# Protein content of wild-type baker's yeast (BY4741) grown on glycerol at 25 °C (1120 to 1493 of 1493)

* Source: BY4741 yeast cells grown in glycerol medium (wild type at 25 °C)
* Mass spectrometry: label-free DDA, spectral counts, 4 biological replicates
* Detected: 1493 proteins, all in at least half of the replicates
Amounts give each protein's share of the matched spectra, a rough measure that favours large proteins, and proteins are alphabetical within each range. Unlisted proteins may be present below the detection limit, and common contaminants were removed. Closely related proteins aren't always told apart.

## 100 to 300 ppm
ADP,ATP carrier protein 1 (AAC1); Altered inheritance of mitochondria protein 18, mitochondrial (AIM18); Altered inheritance of mitochondria protein 36, mitochondrial (AIM36); Protein AIM7 (AIM7); Ribosome biogenesis protein ALB1 (ALB1); Aspartyl aminopeptidase 4 (APE4); N-terminal acetyltransferase A complex catalytic subunit ARD1 (ARD1); Pentafunctional AROM polypeptide (ARO1); DASH complex subunit ASK1 (ASK1); Protein BFR2 (BFR2); F-actin capping regulator BSP1 (BSP1); Bud site selection protein 14 (BUD14); Binder of USO1 and GRH1 protein 1 (BUG1); Protein BZZ1 (BZZ1); 5-demethoxyubiquinone hydroxylase, mitochondrial (CAT5); Protein CBP3, mitochondrial (CBP3); T-complex protein 1 subunit epsilon (CCT5); EKC/KEOPS complex subunit CGI121 (CGI121); Cytochrome c oxidase copper chaperone (COX17); Cytochrome c oxidase subunit 26, mitochondrial (COX26).
Cytochrome c oxidase subunit 7, mitochondrial (COX7); Transcriptional regulator CRZ1 (CRZ1); Phosphatidylinositol transfer protein CSR1 (CSR1); Pre-mRNA-splicing factor CWC15 (CWC15); Cytochrome c isoform 2 (CYC7); mRNA-decapping enzyme subunit 1 (DCP1); Asparagine--tRNA ligase, cytoplasmic (DED81); DnaJ-like protein 1 (DJP1); Transcription elongation factor 1 (ELF1); Ribosomal RNA small subunit methyltransferase NEP1 (EMG1); Epsin-2 (ENT2); Hsp70 nucleotide exchange factor FES1 (FES1); Iron transport multicopper oxidase FET3 (FET3); Pre-mRNA polyadenylation factor FIP1 (FIP1); Mitochondrial fission 1 protein (FIS1); Serine/arginine (SR)-type shuttling mRNA binding protein GBP2 (GBP2); Glutathione-specific gamma-glutamylcyclotransferase (GCG1); ADP-ribosylation factor-binding protein GGA1 (GGA1); Glycerol-3-phosphate dehydrogenase [NAD(+)] 2, mitochondrial (GPD2); Monothiol glutaredoxin-7 (GRX7).
Glycogen [starch] synthase isoform 2 (GSY2); Ubiquitin-like modifier HUB1 (HUB1); Isoleucine--tRNA ligase, cytoplasmic (ILS1); U3 small nucleolar ribonucleoprotein protein IMP4 (IMP4); U2 small nuclear ribonucleoprotein A' (LEA1); RNA polymerase-associated protein LEO1 (LEO1); 60S ribosomal subunit assembly/export protein LOC1 (LOC1); LSM complex subunit LSM3 (LSM3); Inner kinetochore subunit MHF2 (MHF2); Myosin light chain 2 (MLC2); Large ribosomal subunit protein bL32m (MRPL32); Large ribosomal subunit protein uL29m (MRPL4); Large ribosomal subunit protein uL5m (MRPL7); Transaldolase NQM1 (NQM1); Nucleoporin NUP145 (NUP145); Mediator of RNA polymerase II transcription subunit 10 (NUT2); Deadenylation-dependent mRNA-decapping factor PAT1 (PAT1); Mediator of RNA polymerase II transcription subunit 3 (PGD1); Proteasome chaperone 4 (POC4); Proteasome subunit beta type-5 (PRE2).
Periodic tryptophan protein 1 (PWP1); Ubiquitin-conjugating enzyme E2 2 (RAD6); Protein RFS1 (RFS1); Large ribosomal subunit protein uL2m (RML2); DNA-directed RNA polymerase I subunit RPA12 (RPA12); DNA-directed RNA polymerase I subunit RPA14 (RPA14); DNA-directed RNA polymerase II subunit RPB9 (RPB9); DNA-directed RNA polymerases I, II, and III subunit RPABC4 (RPC10); Large ribosomal subunit protein uL4B (RPL4B); Something about silencing protein 10 (SAS10); Probable family 17 glucosidase SCW11 (SCW11); Succinate dehydrogenase [ubiquinone] cytochrome b small subunit, mitochondrial (SDH4); Succinate dehydrogenase assembly factor 2, mitochondrial (SDH5); COPII coat assembly protein SEC16 (SEC16); Ras-related protein SEC4 (SEC4); Probable secreted beta-glucosidase SIM1 (SIM1); Actin cytoskeleton-regulatory complex protein SLA1 (SLA1); S-adenosylmethionine decarboxylase proenzyme (SPE2); Sporulation protein 24 (SPO24); Heat shock protein homolog SSE2 (SSE2).
Pre-mRNA-splicing factor SYF2 (SYF2); Transcription initiation factor TFIID subunit 4 (TAF4); TPR repeat-containing protein associated with Hsp90 (TAH1); Eukaryotic translation initiation factor 6 (TIF6); Probable circularly permuted 1,3-beta-glucanase YJL171C (TOH1); Multifunctional tryptophan biosynthesis protein (TRP3); Transposon Ty1-DR6 Gag-Pol polyprotein (TY1B-DR6/TY1B-LR2/TY1B-LR4/…); UBX domain-containing protein 5 (UBX5); Ubiquitin fusion degradation protein 1 (UFD1); ULP1-interacting protein 4 (UIP4); Orotate phosphoribosyltransferase 1 (URA5); Vacuolar protein sorting-associated protein 29 (VPS29); t-SNARE VTI1 (VTI1); AP-1-like transcription factor YAP1 (YAP1); UPF0303 protein YBR137W (YBR137W); FAS1 domain-containing protein YDR262W (YDR262W); Putative magnesium-dependent phosphatase YER134C (YER134C); TMEM14 protein homolog YJR085C (YJR085C); Uncharacterized protein YMR124W (YMR124W); Protein YOP1 (YOP1).
GTP-binding protein YPT52 (YPT52/YPT53); Zinc finger chaperone ZPR1 (ZPR1).

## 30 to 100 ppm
Adenine deaminase (AAH1); Amidophosphoribosyltransferase (ADE4); Phosphoribosylglycinamide formyltransferase (ADE8); Regulatory protein ADR1 (ADR1); Altered inheritance of mitochondria protein 46, mitochondrial (AIM46); Actin-interacting protein 1 (AIP1); Alpha-mannosidase (AMS1); Diadenosine 5',5'''-P1,P4-tetraphosphate phosphorylase 2 (APA2); Vacuolar aminopeptidase 1 (APE1); Aminopeptidase 2, mitochondrial (APE2); ABC transporter ATP-binding protein ARB1 (ARB1); Actin-related protein 2/3 complex subunit 4 (ARC19); ADP-ribosylation factor 2 (ARF2); Argininosuccinate lyase (ARG4); Histone chaperone ASF1 (ASF1); Alcohol O-acetyltransferase 2 (ATF2); Autophagy-related protein 33 (ATG33); ATPase synthesis protein 25, mitochondrial (ATP25); Copper chaperone ATX1 (ATX1); Transcription factor AZF1 (AZF1); BolA-like protein 3 (BOL3); UBP3-associated protein BRE5 (BRE5); Ribosome biogenesis protein BRX1 (BRX1); T-complex protein 1 subunit eta (CCT7); T-complex protein 1 subunit theta (CCT8); Covalently-linked cell wall protein 14 (CCW14).
Ubiquitin-conjugating enzyme E2-34 kDa (CDC34); mRNA-capping enzyme subunit beta (CET1); Proteasome-interacting protein CIC1 (CIC1); Cell wall mannoprotein CIS3 (CIS3); Citrate synthase, peroxisomal (CIT2); Casein kinase II subunit beta (CKB1); Calcium/calmodulin-dependent protein kinase I (CMK1); Biogenesis of lysosome-related organelles complex 1 subunit CNL1 (CNL1); Cytochrome c oxidase assembly factor 1 (COA1); Hexaprenyl pyrophosphate synthase, mitochondrial (COQ1); Ubiquinone biosynthesis protein COQ4, mitochondrial (COQ4); Ubiquinone biosynthesis protein COQ9, mitochondrial (COQ9); Cytochrome c oxidase assembly protein COX20, mitochondrial (COX20); Carboxypeptidase S (CPS1); Congo red hypersensitive protein 1 (CRH1); Monopolin complex subunit CSM1 (CSM1); Endochitinase (CTS1); Pre-mRNA-splicing factor CWC21 (CWC21); Pre-mRNA-splicing factor CWC25 (CWC25); Cell wall protein CWP1 (CWP1); Presequence protease, mitochondrial (CYM1); DASH complex subunit DAD2 (DAD2); DASH complex subunit DAM1 (DAM1); m7GpppN-mRNA hydrolase (DCP2); Inactive diphosphatase DCS2 (DCS2); DNA damage-inducible protein 1 (DDI1).
Dynamin-related protein DNM1 (DNM1); Transcriptional regulatory protein DOT6 (DOT6); Diphthine methyl ester synthase (DPH5); Chromatin modification-related protein EAF6 (EAF6); Enhancer of mRNA-decapping protein 1 (EDC1); Protein EGO2 (EGO2); ER membrane protein complex subunit 4 (EMC4); Putative glucokinase-2 (EMI2); Endosomal protein P24B (EMP24); Epsin-1 (ENT1); Long-chain-fatty-acid--CoA ligase 1 (FAA1); Iron transport multicopper oxidase FET5 (FET5); Methionyl-tRNA formyltransferase, mitochondrial (FMT1); GTP cyclohydrolase 1 (FOL2); Eukaryotic translation initiation factor 5B (FUN12); Small ribosomal subunit protein mS41 (FYV4); Zinc finger protein FZF1 (FZF1); Mediator of RNA polymerase II transcription subunit 15 (GAL11); SNF1 protein kinase subunit beta-3 (GAL83); Protein GCN20 (GCN20); Guanosine-diphosphatase (GDA1); Phosphatidylglycerophosphatase GEP4, mitochondrial (GEP4); mRNA transport factor GFD1 (GFD1); ADP-ribosylation factor-binding protein GGA2 (GGA2); Transcriptional activator/repressor GIS1 (GIS1); mRNA export factor GLE2 (GLE2).
Golgi SNAP receptor complex member 1 (GOS1); Glycogen phosphorylase (GPH1); Phosphoglycerate mutase 2 (GPM2/GPM3); Monothiol glutaredoxin-3 (GRX3); Monothiol glutaredoxin-4 (GRX4); Glutaredoxin-8 (GRX8); Glucose-signaling factor 2 (GSF2); Protein GTS1 (GTS1); Transcriptional activator HAA1 (HAA1); Histone acetyltransferase type B subunit 2 (HAT2); Protoporphyrinogen oxidase (HEM14); Protein HGH1 (HGH1); Histone H1 (HHO1); Histone H3 (HHT1); ATP phosphoribosyltransferase (HIS1); Serine/arginine (SR)-type shuttling mRNA binding protein HRB1 (HRB1); Ino eighty subunit 2 (IES2); Inosine-5'-monophosphate dehydrogenase 4 (IMD4); Importin subunit beta-4 (KAP123); Alpha-1,2 mannosyltransferase KTR1 (KTR1); U3 small nucleolar ribonucleoprotein protein LCP5 (LCP5); Chromatin structure-remodeling complex protein RSC14 (LDB7); 2-isopropylmalate synthase 2, mitochondrial (LEU9); LSM complex subunit LSM2 (LSM2); LSM complex subunit LSM5 (LSM5); Homocitrate synthase, cytosolic isozyme (LYS20).
Inner membrane mitoribosome receptor MBA1, mitochondrial (MBA1); Mediator of RNA polymerase II transcription subunit 11 (MED11); Mediator of RNA polymerase II transcription subunit 2 (MED2); Protein MGR2 (MGR2); Regulatory protein MIG1 (MIG1); Mitochondrial intermembrane space cysteine motif-containing protein MIX23 (MIX23); Protein disulfide isomerase MPD2 (MPD2); Protein MPE1 (MPE1); U3 small nucleolar RNA-associated protein MPP10 (MPP10); M-phase phosphoprotein 6 homolog (MPP6); Small ribosomal subunit protein mS37 (MRP10); Small ribosomal subunit protein uS14m (MRP2); Large ribosomal subunit protein uL16m (MRPL16); Large ribosomal subunit protein uL22m (MRPL22); Large ribosomal subunit protein mL60 (MRPL31); Large ribosomal subunit protein bL33m (MRPL39); Large ribosomal subunit protein uL3m (MRPL9); Multivesicular body sorting factor 12 (MVB12); NAP1-binding protein 2 (NBP2); Non-classical export protein 2 (NCE102); Nucleoporin NDC1 (NDC1); Nucleolar protein NET1 (NET1); Negative growth regulatory protein NGR1 (NGR1); Non-histone protein 10 (NHP10); Protein NRD1 (NRD1); Ribosome biogenesis protein NSA2 (NSA2).
Pre-mRNA-splicing factor NTC20 (NTC20); Nucleoporin NUP42 (NUP42); Nucleoporin NUP53 (NUP53); Vacuolar v-SNARE NYV1 (NYV1); Mitochondrial 2-oxodicarboxylate carrier 2 (ODC2); Protein PAM1 (PAM1); EKC/KEOPS complex subunit PCC1 (PCC1); Protein PET111, mitochondrial (PET111); Lon protease homolog, mitochondrial (PIM1); Lysophospholipase 1 (PLB1); Phosducin-like protein 2 (PLP2); Plasma membrane ATPase 1 (PMA1/PMA2); FACT complex subunit POB3 (POB3); Proliferating cell nuclear antigen (POL30); Pore membrane protein of 33 kDa (POM33); 3-ketoacyl-CoA thiolase, peroxisomal (POT1); Serine/threonine-protein phosphatase PP2A-1 catalytic subunit (PPH21); Serine/threonine-protein phosphatase PP2A-2 catalytic subunit (PPH22); Saccharolysin (PRD1); Protein PSP1 (PSP1); Cell wall mannoprotein PST1 (PST1); Serine/threonine-protein kinase PTK2/STK2 (PTK2); Protein PXR1 (PXR1); Respiratory supercomplex factor 2, mitochondrial (RCF2); DNA-binding protein REB1 (REB1); Resistance to glucose repression protein 1 (REG1).
Translation initiation factor RLI1 (RLI1); Ribosome biogenesis protein RLP7 (RLP7); Ran GTPase-activating protein 1 (RNA1); Ribonucleoside-diphosphate reductase small chain 1 (RNR2); Protein ROD1 (ROD1); Repressor ROX1 (ROX1); Mediator of RNA polymerase II transcription subunit 19 (ROX3); DNA-directed RNA polymerase I subunit RPA34 (RPA34); DNA-directed RNA polymerase II subunit RPB3 (RPB3); Eukaryotic translation initiation factor 3 subunit A (RPG1); Large ribosomal subunit protein eL29 (RPL29); 26S proteasome regulatory subunit RPN5 (RPN5); Ribosome assembly protein RRB1 (RRB1); Ribosomal RNA-processing protein 15 (RRP15); Exosome complex component RRP4 (RRP4); Retrograde regulation protein 3 (RTG3); Protein SCO1, mitochondrial (SCO1); Ribosome maturation protein SDO1 (SDO1); Protein SDS23 (SDS23); Transcriptional regulatory protein SDS3 (SDS3); Protein transport protein SEC23 (SEC23); Coatomer subunit epsilon (SEC28); Translocation protein SEC72 (SEC72); Eisosome protein SEG1 (SEG1); Chromatin structure-remodeling complex subunit SFH1 (SFH1); Phosphatidylinositol transfer protein SFH5 (SFH5).
SAGA complex subunit SGF11 (SGF11); Protein SIC1 (SIC1); SNF1 protein kinase subunit beta-2 (SIP2); Protein SIP5 (SIP5); Suppressor of lethality of KEX2 GAS1 double null mutant protein 1 (SKG1); SCOCO-like protein 1 (SLO1); Protein SLY1 (SLY1); Small nuclear ribonucleoprotein G (SMX2); Small nuclear ribonucleoprotein F (SMX3); Protein SOM1, mitochondrial (SOM1); Protein SOP4 (SOP4); DASH complex subunit SPC19 (SPC19); Kinetochore protein SPC24 (SPC24); Stationary phase protein 4 (SPG4); Mediator of RNA polymerase II transcription subunit 21 (SRB7); Guanine nucleotide exchange factor SRM1 (SRM1); Importin subunit alpha (SRP1); Heat shock protein SSA4 (SSA4); Protein SSO1 (SSO1); Serine/threonine-protein kinase STE20 (STE20); Protein SUR7 (SUR7); Ceramide-binding protein SVF1 (SVF1); Auxilin-like clathrin uncoating factor SWA2 (SWA2); Small ribosomal subunit protein uS13m (SWS2); Alpha N-terminal protein methyltransferase 1 (TAE1); Tricalbin-3 (TCB3).
Topoisomerase I damage affected protein 2 (TDA2); Putative oxidoreductase TDA3 (TDA3); Transcription initiation factor IIE subunit beta (TFA2); General transcription and DNA repair factor IIH subunit TFB5 (TFB5); Transcription initiation factor IIF subunit alpha (TFG1); Mitochondrial import inner membrane translocase subunit TIM12 (TIM12); Mitochondrial import inner membrane translocase subunit TIM22 (TIM22); AN1-type zinc finger protein TMC1 (TMC1); Transcription initiation factor IIA subunit 2 (TOA2); tRNA 2'-phosphotransferase (TPT1); tRNA (guanine(26)-N(2))-dimethyltransferase, mitochondrial (TRM1); Tubulin alpha-3 chain (TUB3); Ubiquitin-conjugating enzyme E2-16 kDa (UBC5); Proteasome maturation factor UMP1 (UMP1); CTP synthase 2 (URA8); U3 small nucleolar RNA-associated protein 14 (UTP14); Vacuolar ATPase assembly protein VMA22 (VMA22); V-type proton ATPase subunit C (VMA5); V-type proton ATPase subunit d (VMA6); Vacuolar protein-sorting-associated protein 24 (VPS24); Vacuolar protein sorting-associated protein 27 (VPS27); G1-specific transcriptional repressor WHI5 (WHI5); Tryptophan--tRNA ligase, cytoplasmic (WRS1); 5'-3' exoribonuclease 1 (XRN1); Protein YAE1 (YAE1); AP-1-like transcription factor YAP3 (YAP3).
Pyridoxal phosphate homeostasis protein (YBL036C); Uncharacterized protein YBL081W (YBL081W); Uncharacterized RING finger protein YBR062C (YBR062C); Uncharacterized protein YBR197C (YBR197C); UPF0743 protein YCR087C-A (YCR087C-A); Putative carboxymethylenebutenolidase (YDL086W); Glutaredoxin-like protein YDR286C (YDR286C); Uncharacterized protein YDR391C (YDR391C); Uncharacterized protein YGR017W (YGR017W); Uncharacterized protein YGR126W (YGR126W); Protein YIM1 (YIM1); Free methionine-R-sulfoxide reductase (YKL069W); CRAL-TRIO domain-containing protein YKL091C (YKL091C); LETM1 domain-containing protein YLH47, mitochondrial (YLH47); Uncharacterized protein YMR178W (YMR178W); Putative uncharacterized protein YMR321C (YMR321C/SAM4); UPF0651 protein YPL107W, mitochondrial (YPL107W); Uncharacterized protein YPR063C (YPR063C); GTP-binding protein YPT1 (YPT1); GTP-binding protein YPT31/YPT8 (YPT31/YPT32); Ypt/Rab-type GTPase YPT7 (YPT7); RNA annealing protein YRA2 (YRA2); RDS3 complex subunit 10 (YSF3); mRNA 3'-end-processing protein YTH1 (YTH1); Ubiquitin carboxyl-terminal hydrolase YUH1 (YUH1); Mitochondrial protein import protein ZIM17 (ZIM17).

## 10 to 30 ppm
Pre-rRNA-processing protein ESF2 (ESF2); Glycolytic genes transcriptional activator GCR2 (GCR2); Nucleoporin NUP116/NSP116 (NUP116); Phosphatidic acid phosphohydrolase 1 (PAH1); tRNA pseudouridine synthase 4 (PUS4); 26S proteasome regulatory subunit RPN6 (RPN6); Transcription elongation factor SPT5 (SPT5); Endoplasmic reticulum transmembrane protein 3 (YET3); Uncharacterized protein YHR127W (YHR127W); Uncharacterized protein YLR407W (YLR407W); Uncharacterized membrane protein YML131W (YML131W); Type 1 phosphatases regulator YPI1 (YPI1).